**Rattus norvegicus Tsku, Tsukushi**

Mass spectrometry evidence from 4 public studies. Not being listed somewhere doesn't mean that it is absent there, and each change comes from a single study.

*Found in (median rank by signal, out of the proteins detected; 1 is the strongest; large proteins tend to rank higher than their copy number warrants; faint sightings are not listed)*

  bone marrow mesenchymal stromal cells | #4600 of 7300 (1 study)
  INS-1E cells | #6700 of 10000 (1 study)

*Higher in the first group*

  3 h after oleic acid vs before treatment — lung tissue of rats — 3.7x (n=3)
  6 h after oleic acid vs before treatment — lung tissue of rats — 4.2x (n=3)

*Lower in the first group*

  1 day of differentiation vs undifferentiated myoblasts — membrane-enriched fraction of rat L6 myoblast cell line differentiated into myotubes — 1.4x (n=3)
  3 days of differentiation vs undifferentiated myoblasts — membrane-enriched fraction of rat L6 myoblast cell line differentiated into myotubes — 1.9x (n=3)
  7-day myotubes vs undifferentiated myoblasts — membrane-enriched fraction of rat L6 myoblast cell line differentiated into myotubes — 2.6x (n=3)

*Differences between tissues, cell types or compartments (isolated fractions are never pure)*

  nucleus vs total lysate — Rattus norvegicus INS-1E cells — 2.8x higher (n=3)